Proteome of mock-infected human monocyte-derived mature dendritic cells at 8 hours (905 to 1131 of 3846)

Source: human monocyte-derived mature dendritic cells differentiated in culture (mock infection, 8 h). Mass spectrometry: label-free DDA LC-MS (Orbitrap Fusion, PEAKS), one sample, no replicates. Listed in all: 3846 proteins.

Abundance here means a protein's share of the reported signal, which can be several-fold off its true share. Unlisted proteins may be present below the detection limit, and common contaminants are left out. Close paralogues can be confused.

| Rank | Gene | Accession | Name | Share (%) |
| --- | --- | --- | --- | --- |
| 905 | TRMT6 | Q9UJA5 | tRNA (adenine(58)-N(1))-methyltransferase non-catalytic subunit TRM6 | 0.016 |
| 906 | CTSH | A0A087X0D5 | Pro-cathepsin H | 0.016 |
| 907 | SCPEP1 | Q9HB40 | Retinoid-inducible serine carboxypeptidase | 0.016 |
| 908 | SEPT11 | D6RGI3 | Septin 11 isoform CRA_b | 0.016 |
| 909 | TMOD3 | Q9NYL9 | Tropomodulin-3 | 0.016 |
| 910 | RAB9A | P51151 | Ras-related protein Rab-9A | 0.016 |
| 911 | ZC3H18 | Q86VM9 | Zinc finger CCCH domain-containing protein 18 | 0.016 |
| 912 | TPP2 | P29144 | Tripeptidyl-peptidase 2 | 0.016 |
| 913 | PABPN1 | Q86U42 | Polyadenylate-binding protein 2 | 0.016 |
| 914 | CHORDC1 | Q9UHD1 | Cysteine and histidine-rich domain-containing protein 1 | 0.016 |
| 915 | ZMPSTE24 | O75844 | CAAX prenyl protease 1 homolog | 0.016 |
| 916 | XPNPEP1 | Q9NQW7 | Xaa-Pro aminopeptidase 1 | 0.016 |
| 917 | RO60 | P10155 | RNA-binding protein RO60 | 0.016 |
| 918 | PYGL | P06737 | Glycogen phosphorylase, liver form | 0.016 |
| 919 | PRKACA | P17612 | cAMP-dependent protein kinase catalytic subunit alpha | 0.016 |
| 920 | HADH | Q16836 | Hydroxyacyl-coenzyme A dehydrogenase, mitochondrial | 0.016 |
| 921 | PSMD3 | O43242 | 26S proteasome non-ATPase regulatory subunit 3 | 0.016 |
| 922 | KIF2A | O00139 | Kinesin-like protein KIF2A | 0.016 |
| 923 | PYM1 | Q9BRP8 | Partner of Y14 and mago | 0.016 |
| 924 | STRAP | Q9Y3F4 | Serine-threonine kinase receptor-associated protein | 0.016 |
| 925 | ANP32E | Q9BTT0 | Acidic leucine-rich nuclear phosphoprotein 32 family member E | 0.016 |
| 926 | RPS23 | P62266 | Small ribosomal subunit protein uS12 | 0.016 |
| 927 | CD81 | A6NMH8 | Tetraspanin | 0.016 |
| 928 | PTGS1 | P23219 | Prostaglandin G/H synthase 1 | 0.016 |
| 929 | KIF5B | P33176 | Kinesin-1 heavy chain | 0.016 |
| 930 | RUFY1 | Q96T51 | RUN and FYVE domain-containing protein 1 | 0.016 |
| 931 | HNMT | P50135 | Histamine N-methyltransferase | 0.015 |
| 932 | ACSL4 | O60488 | Long-chain-fatty-acid--CoA ligase 4 | 0.015 |
| 933 | NCEH1 | Q6PIU2 | Neutral cholesterol ester hydrolase 1 | 0.015 |
| 934 | SHTN1 | A0MZ66 | Shootin-1 | 0.015 |
| 935 | FDFT1 | P37268 | Squalene synthase | 0.015 |
| 936 | IDH3G | P51553 | Isocitrate dehydrogenase [NAD] subunit gamma, mitochondrial | 0.015 |
| 937 | PYGB | P11216 | Glycogen phosphorylase, brain form | 0.015 |
| 938 | PSMD8 | R4GMR5 | 26S proteasome non-ATPase regulatory subunit 8 | 0.015 |
| 939 | NDRG1 | Q92597 | Protein NDRG1 | 0.015 |
| 940 | AP2A2 | O94973 | AP-2 complex subunit alpha-2 | 0.015 |
| 941 | EIF3L | Q9Y262 | Eukaryotic translation initiation factor 3 subunit L | 0.015 |
| 942 | EIF3G | O75821 | Eukaryotic translation initiation factor 3 subunit G | 0.015 |
| 943 | FKBP15 | Q5T1M5 | FK506-binding protein 15 | 0.015 |
| 944 | PSMD13 | Q9UNM6 | 26S proteasome non-ATPase regulatory subunit 13 | 0.015 |
| 945 | PRCP | P42785 | Lysosomal Pro-X carboxypeptidase | 0.015 |
| 946 | RBBP4 | Q09028 | Histone-binding protein RBBP4 | 0.015 |
| 947 | DDX39B | Q13838 | Spliceosome RNA helicase DDX39B | 0.015 |
| 948 | FCER2 | K3W4U1 | Low affinity immunoglobulin epsilon Fc receptor | 0.015 |
| 949 | PLEKHO2 | Q8TD55 | Pleckstrin homology domain-containing family O member 2 | 0.015 |
| 950 | H0YHG0 | H0YHG0 | DnaJ homolog subfamily C member 14 | 0.015 |
| 951 | CD276 | Q5ZPR3 | CD276 antigen | 0.015 |
| 952 | SLC44A1 | Q8WWI5 | Choline transporter-like protein 1 | 0.015 |
| 953 | SNX3 | O60493 | Sorting nexin-3 | 0.015 |
| 954 | AIMP2 | Q13155 | Aminoacyl tRNA synthase complex-interacting multifunctional protein 2 | 0.015 |
| 955 | CPSF6 | Q16630 | Cleavage and polyadenylation specificity factor subunit 6 | 0.015 |
| 956 | NIPSNAP2 | O75323 | Protein NipSnap homolog 2 | 0.015 |
| 957 | PBX2 | P40425 | Pre-B-cell leukemia transcription factor 2 | 0.015 |
| 958 | CASP7 | P55210 | Caspase-7 | 0.015 |
| 959 | GSS | P48637 | Glutathione synthetase | 0.015 |
| 960 | SLC25A1 | P53007 | Tricarboxylate transport protein, mitochondrial | 0.015 |
| 961 | IDH3A | P50213 | Isocitrate dehydrogenase [NAD] subunit alpha, mitochondrial | 0.015 |
| 962 | TPD52L2 | O43399 | Tumor protein D54 | 0.015 |
| 963 | RALB | P11234 | Ras-related protein Ral-B | 0.015 |
| 964 | SPCS3 | P61009 | Signal peptidase complex subunit 3 | 0.015 |
| 965 | HM13 | Q8TCT9 | Signal peptide peptidase | 0.015 |
| 966 | RUVBL1 | Q9Y265 | RuvB-like 1 | 0.015 |
| 967 | ATP2A2 | H7C5W9 | Sarcoplasmic/endoplasmic reticulum calcium ATPase 2 | 0.015 |
| 968 | ARF5 | P84085 | ADP-ribosylation factor 5 | 0.015 |
| 969 | ABCF3 | Q9NUQ8 | ATP-binding cassette sub-family F member 3 | 0.015 |
| 970 | UBAP2L | Q14157 | Ubiquitin-associated protein 2-like | 0.015 |
| 971 | MAP1S | Q66K74 | Microtubule-associated protein 1S | 0.015 |
| 972 | APBB1IP | Q7Z5R6 | Amyloid beta A4 precursor protein-binding family B member 1-interacting protein | 0.015 |
| 973 | SF3B2 | Q13435 | Splicing factor 3B subunit 2 | 0.015 |
| 974 | BPNT1 | O95861 | 3'(2'),5'-bisphosphate nucleotidase 1 | 0.015 |
| 975 | STK10 | O94804 | Serine/threonine-protein kinase 10 | 0.015 |
| 976 | AP2S1 | P53680 | AP-2 complex subunit sigma | 0.015 |
| 977 | CBX3 | Q13185 | Chromobox protein homolog 3 | 0.015 |
| 978 | HCK | J3KPD6 | Tyrosine-protein kinase | 0.015 |
| 979 | CSF2RA | P15509 | Granulocyte-macrophage colony-stimulating factor receptor subunit alpha | 0.015 |
| 980 | SNX5 | Q9Y5X3 | Sorting nexin-5 | 0.014 |
| 981 | GART | P22102 | Trifunctional purine biosynthetic protein adenosine-3 | 0.014 |
| 982 | ABHD10 | Q9NUJ1 | Palmitoyl-protein thioesterase ABHD10, mitochondrial | 0.014 |
| 983 | TM9SF3 | Q9HD45 | Transmembrane 9 superfamily member 3 | 0.014 |
| 984 | LARS1 | Q9P2J5 | Leucine--tRNA ligase, cytoplasmic | 0.014 |
| 985 | NDUFS1 | P28331 | NADH-ubiquinone oxidoreductase 75 kDa subunit, mitochondrial | 0.014 |
| 986 | DDX5 | J3KTA4 | Probable ATP-dependent RNA helicase DDX5 | 0.014 |
| 987 | NADSYN1 | Q6IA69 | Glutamine-dependent NAD(+) synthetase | 0.014 |
| 988 | SCAMP3 | O14828 | Secretory carrier-associated membrane protein 3 | 0.014 |
| 989 | RAB1B | Q9H0U4 | Ras-related protein Rab-1B | 0.014 |
| 990 | VAMP3 | Q15836 | Vesicle-associated membrane protein 3 | 0.014 |
| 991 | EIF3B | P55884 | Eukaryotic translation initiation factor 3 subunit B | 0.014 |
| 992 | HUWE1 | Q7Z6Z7 | E3 ubiquitin-protein ligase HUWE1 | 0.014 |
| 993 | PSMD6 | Q15008 | 26S proteasome non-ATPase regulatory subunit 6 | 0.014 |
| 994 | SLC25A11 | Q02978 | Mitochondrial 2-oxoglutarate/malate carrier protein | 0.014 |
| 995 | FKBP4 | Q02790 | Peptidyl-prolyl cis-trans isomerase FKBP4 | 0.014 |
| 996 | PEPD | P12955 | Xaa-Pro dipeptidase | 0.014 |
| 997 | ACOX1 | Q15067 | Peroxisomal acyl-coenzyme A oxidase 1 | 0.014 |
| 998 | SYK | P43405 | Tyrosine-protein kinase SYK | 0.014 |
| 999 | SNRNP70 | P08621 | U1 small nuclear ribonucleoprotein 70 kDa | 0.014 |
| 1000 | NSUN2 | Q08J23 | RNA cytosine C(5)-methyltransferase NSUN2 | 0.014 |
| 1001 | ATP6V0D1 | P61421 | V-type proton ATPase subunit d 1 | 0.014 |
| 1002 | STK24 | Q9Y6E0 | Serine/threonine-protein kinase 24 | 0.014 |
| 1003 | RAB18 | Q9NP72 | Ras-related protein Rab-18 | 0.014 |
| 1004 | TRIM25 | Q14258 | E3 ubiquitin/ISG15 ligase TRIM25 | 0.014 |
| 1005 | EIF3M | Q7L2H7 | Eukaryotic translation initiation factor 3 subunit M | 0.014 |
| 1006 | ATP6V1D | Q9Y5K8 | V-type proton ATPase subunit D | 0.014 |
| 1007 | NCKAP1L | P55160 | Nck-associated protein 1-like | 0.014 |
| 1008 | PPA2 | Q9H2U2 | Inorganic pyrophosphatase 2, mitochondrial | 0.014 |
| 1009 | MARS1 | P56192 | Methionine--tRNA ligase, cytoplasmic | 0.014 |
| 1010 | RSU1 | Q15404 | Ras suppressor protein 1 | 0.014 |
| 1011 | FMNL1 | O95466 | Formin-like protein 1 | 0.014 |
| 1012 | CTSL | P07711 | Procathepsin L | 0.014 |
| 1013 | SSR4 | P51571 | Translocon-associated protein subunit delta | 0.014 |
| 1014 | STAT3 | P40763 | Signal transducer and activator of transcription 3 | 0.014 |
| 1015 | GRHPR | Q9UBQ7 | Glyoxylate reductase/hydroxypyruvate reductase | 0.014 |
| 1016 | SCAMP2 | O15127 | Secretory carrier-associated membrane protein 2 | 0.014 |
| 1017 | SH3KBP1 | Q5JPT2 | SH3 domain-containing kinase-binding protein 1 | 0.014 |
| 1018 | CPNE3 | O75131 | Copine-3 | 0.014 |
| 1019 | PDCD10 | Q9BUL8 | Programmed cell death protein 10 | 0.014 |
| 1020 | RPS6 | P62753 | Small ribosomal subunit protein eS6 | 0.014 |
| 1021 | NNT | Q13423 | NAD(P) transhydrogenase, mitochondrial | 0.014 |
| 1022 | IL16 | Q14005 | Pro-interleukin-16 | 0.014 |
| 1023 | ILK | Q13418 | Scaffold protein ILK | 0.014 |
| 1024 | GBP1 | P32455 | Guanylate-binding protein 1 | 0.014 |
| 1025 | CYFIP1 | Q7L576 | Cytoplasmic FMR1-interacting protein 1 | 0.014 |
| 1026 | SNX9 | Q9Y5X1 | Sorting nexin-9 | 0.014 |
| 1027 | IRF5 | Q13568 | Interferon regulatory factor 5 | 0.014 |
| 1028 | KPNA4 | O00629 | Importin subunit alpha-3 | 0.014 |
| 1029 | C17orf49 | F8W038 | Chromosome 17 open reading frame 49 | 0.014 |
| 1030 | CYC1 | P08574 | Cytochrome c1, heme protein, mitochondrial | 0.014 |
| 1031 | VTA1 | A0A087WY55 | Chromosome 6 open reading frame 55 isoform CRA_b | 0.014 |
| 1032 | HPRT1 | P00492 | Hypoxanthine-guanine phosphoribosyltransferase | 0.014 |
| 1033 | RARS1 | P54136 | Arginine--tRNA ligase, cytoplasmic | 0.014 |
| 1034 | AGFG1 | P52594 | Arf-GAP domain and FG repeat-containing protein 1 | 0.014 |
| 1035 | SF1 | Q15637 | Splicing factor 1 | 0.014 |
| 1036 | SRP72 | O76094 | Signal recognition particle subunit SRP72 | 0.013 |
| 1037 | SMAP2 | Q8WU79 | Stromal membrane-associated protein 2 | 0.013 |
| 1038 | USP7 | Q93009 | Ubiquitin carboxyl-terminal hydrolase 7 | 0.013 |
| 1039 | CCAR2 | Q8N163 | Cell cycle and apoptosis regulator protein 2 | 0.013 |
| 1040 | GALK1 | P51570 | Galactokinase | 0.013 |
| 1041 | PPM1F | P49593 | Protein phosphatase 1F | 0.013 |
| 1042 | SNX1 | Q13596 | Sorting nexin-1 | 0.013 |
| 1043 | CBR3 | O75828 | Carbonyl reductase [NADPH] 3 | 0.013 |
| 1044 | AARS1 | P49588 | Alanine--tRNA ligase, cytoplasmic | 0.013 |
| 1045 | DLAT | P10515 | Dihydrolipoyllysine-residue acetyltransferase component of pyruvate dehydrogenase complex, mitochondrial | 0.013 |
| 1046 | VAV2 | P52735 | Guanine nucleotide exchange factor VAV2 | 0.013 |
| 1047 | EIF2S3 | P41091 | Eukaryotic translation initiation factor 2 subunit 3 | 0.013 |
| 1048 | SF3A3 | Q12874 | Splicing factor 3A subunit 3 | 0.013 |
| 1049 | PCK2 | Q16822 | Phosphoenolpyruvate carboxykinase [GTP], mitochondrial | 0.013 |
| 1050 | ACTL6A | O96019 | Actin-like protein 6A | 0.013 |
| 1051 | BTF3L4 | Q96K17 | Transcription factor BTF3 homolog 4 | 0.013 |
| 1052 | PREP | P48147 | Prolyl endopeptidase | 0.013 |
| 1053 | CLTB | P09497 | Clathrin light chain B | 0.013 |
| 1054 | OLA1 | J3KQ32 | Obg-like ATPase 1 | 0.013 |
| 1055 | RPA2 | P15927 | Replication protein A 32 kDa subunit | 0.013 |
| 1056 | COPS3 | Q9UNS2 | COP9 signalosome complex subunit 3 | 0.013 |
| 1057 | SF3B3 | Q15393 | Splicing factor 3B subunit 3 | 0.013 |
| 1058 | CTSC | P53634 | Dipeptidyl peptidase 1 | 0.013 |
| 1059 | XPO1 | O14980 | Exportin-1 | 0.013 |
| 1060 | PTBP3 | O95758 | Polypyrimidine tract-binding protein 3 | 0.013 |
| 1061 | USP15 | Q9Y4E8 | Ubiquitin carboxyl-terminal hydrolase 15 | 0.013 |
| 1062 | ASMTL | O95671 | Probable bifunctional dTTP/UTP pyrophosphatase/methyltransferase protein | 0.013 |
| 1063 | GOT1 | P17174 | Aspartate aminotransferase, cytoplasmic | 0.013 |
| 1064 | CSRP1 | P21291 | Cysteine and glycine-rich protein 1 | 0.013 |
| 1065 | HPCAL1 | P37235 | Hippocalcin-like protein 1 | 0.013 |
| 1066 | RBM14 | Q96PK6 | RNA-binding protein 14 | 0.013 |
| 1067 | RHOF | Q9HBH0 | Rho-related GTP-binding protein RhoF | 0.013 |
| 1068 | ARPP19 | H3BMD8 | cAMP-regulated phosphoprotein 19 | 0.013 |
| 1069 | ITPK1 | Q13572 | Inositol-tetrakisphosphate 1-kinase | 0.013 |
| 1070 | UPP1 | Q16831 | Uridine phosphorylase 1 | 0.013 |
| 1071 | TRPV2 | Q9Y5S1 | Transient receptor potential cation channel subfamily V member 2 | 0.013 |
| 1072 | RDH11 | Q8TC12 | Retinol dehydrogenase 11 | 0.013 |
| 1073 | SNRNP200 | O75643 | U5 small nuclear ribonucleoprotein 200 kDa helicase | 0.013 |
| 1074 | PSMD9 | J3KN29 | 26S proteasome non-ATPase regulatory subunit 9 | 0.013 |
| 1075 | TMEM33 | P57088 | Transmembrane protein 33 | 0.013 |
| 1076 | PPP1R9B | Q96SB3 | Neurabin-2 | 0.013 |
| 1077 | AKR7A2 | O43488 | Aflatoxin B1 aldehyde reductase member 2 | 0.013 |
| 1078 | DUSP3 | P51452 | Dual specificity protein phosphatase 3 | 0.013 |
| 1079 | NUP58 | H7BYF2 | Nucleoporin p58/p45 | 0.013 |
| 1080 | DOK2 | O60496 | Docking protein 2 | 0.013 |
| 1081 | PLCG2 | P16885 | 1-phosphatidylinositol 4,5-bisphosphate phosphodiesterase gamma-2 | 0.013 |
| 1082 | WASHC5 | Q12768 | WASH complex subunit 5 | 0.013 |
| 1083 | NT5C2 | P49902 | Cytosolic purine 5'-nucleotidase | 0.013 |
| 1084 | EIF4G2 | D3DQV9 | Eukaryotic translation initiation factor 4 gamma 2 | 0.013 |
| 1085 | SRP9 | P49458 | Signal recognition particle 9 kDa protein | 0.013 |
| 1086 | ARF6 | P62330 | ADP-ribosylation factor 6 | 0.013 |
| 1087 | PSMD14 | O00487 | 26S proteasome non-ATPase regulatory subunit 14 | 0.013 |
| 1088 | PC | P11498 | Pyruvate carboxylase, mitochondrial | 0.013 |
| 1089 | HN1L | A6NGP5 | Hematological and neurological-expressed 1-like protein | 0.013 |
| 1090 | PRKDC | P78527 | DNA-dependent protein kinase catalytic subunit | 0.013 |
| 1091 | USP9X | Q93008 | Ubiquitin carboxyl-terminal hydrolase 9X | 0.013 |
| 1092 | SMAP | O00193 | Small acidic protein | 0.013 |
| 1093 | IPO7 | O95373 | Importin-7 | 0.013 |
| 1094 | SERPINB2 | P05120 | Plasminogen activator inhibitor 2 | 0.013 |
| 1095 | SF3A1 | Q15459 | Splicing factor 3A subunit 1 | 0.013 |
| 1096 | GNAI3 | P08754 | Guanine nucleotide-binding protein G(i) subunit alpha-3 | 0.013 |
| 1097 | PDAP1 | Q13442 | 28 kDa heat- and acid-stable phosphoprotein | 0.013 |
| 1098 | DPP7 | Q9UHL4 | Dipeptidyl peptidase 2 | 0.013 |
| 1099 | GPX4 | A0A087X2I2 | Glutathione peroxidase | 0.013 |
| 1100 | G3BP2 | Q9UN86 | Ras GTPase-activating protein-binding protein 2 | 0.013 |
| 1101 | SHMT2 | P34897 | Serine hydroxymethyltransferase, mitochondrial | 0.013 |
| 1102 | VPS4B | O75351 | Vacuolar protein sorting-associated protein 4B | 0.013 |
| 1103 | API5 | Q9BZZ5 | Apoptosis inhibitor 5 | 0.013 |
| 1104 | EML2 | O95834 | Echinoderm microtubule-associated protein-like 2 | 0.012 |
| 1105 | NUCB1 | Q02818 | Nucleobindin-1 | 0.012 |
| 1106 | GORASP2 | Q9H8Y8 | Golgi reassembly-stacking protein 2 | 0.012 |
| 1107 | CSE1L | P55060 | Exportin-2 | 0.012 |
| 1108 | HTATIP2 | E9PI87 | Oxidoreductase HTATIP2 | 0.012 |
| 1109 | ABHD14B | Q96IU4 | Putative protein-lysine deacylase ABHD14B | 0.012 |
| 1110 | ALDH16A1 | Q8IZ83 | Aldehyde dehydrogenase family 16 member A1 | 0.012 |
| 1111 | EIF4A3 | P38919 | Eukaryotic initiation factor 4A-III | 0.012 |
| 1112 | WDFY4 | Q6ZS81 | WD repeat- and FYVE domain-containing protein 4 | 0.012 |
| 1113 | GET3 | O43681 | ATPase GET3 | 0.012 |
| 1114 | EPPK1 | P58107 | Epiplakin | 0.012 |
| 1115 | SAR1A | Q9NR31 | Small COPII coat GTPase SAR1A | 0.012 |
| 1116 | RAB32 | Q13637 | Ras-related protein Rab-32 | 0.012 |
| 1117 | THRAP3 | Q9Y2W1 | Thyroid hormone receptor-associated protein 3 | 0.012 |
| 1118 | F8W031 | F8W031 | DUF3456 domain-containing protein | 0.012 |
| 1119 | WASF2 | Q9Y6W5 | Actin-binding protein WASF2 | 0.012 |
| 1120 | ARL8A | Q96BM9 | ADP-ribosylation factor-like protein 8A | 0.012 |
| 1121 | FIS1 | Q9Y3D6 | Mitochondrial fission 1 protein | 0.012 |
| 1122 | SNRPA1 | P09661 | U2 small nuclear ribonucleoprotein A' | 0.012 |
| 1123 | HEBP2 | Q9Y5Z4 | Heme-binding protein 2 | 0.012 |
| 1124 | STX12 | Q86Y82 | Syntaxin-12 | 0.012 |
| 1125 | SUCLA2 | Q9P2R7 | Succinate--CoA ligase [ADP-forming] subunit beta, mitochondrial | 0.012 |
| 1126 | SEC61A1 | B4DR61 | Protein transport protein Sec61 subunit alpha isoform 1 | 0.012 |
| 1127 | EIF2S2 | P20042 | Eukaryotic translation initiation factor 2 subunit 2 | 0.012 |
| 1128 | DPP9 | Q86TI2 | Dipeptidyl peptidase 9 | 0.012 |
| 1129 | IARS | J3KR24 | Isoleucine--tRNA ligase cytoplasmic | 0.012 |
| 1130 | CTBP1 | Q13363 | C-terminal-binding protein 1 | 0.012 |
| 1131 | ATRX | P46100 | Transcriptional regulator ATRX | 0.012 |